# Os12g0555500 protein (LOC_Os12g36880) in Oryza sativa

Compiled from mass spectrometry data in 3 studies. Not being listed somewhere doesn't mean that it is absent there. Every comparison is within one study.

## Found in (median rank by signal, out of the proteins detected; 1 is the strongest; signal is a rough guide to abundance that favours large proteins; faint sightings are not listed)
• seedling — rank 42 of 4200 (1 study)
• leaf (Oryza sativa with Magnaporthe oryzae) — rank 250 of 2300 (1 study)
• leaf — rank 980 of 4500 (2 studies, 640 to 1300)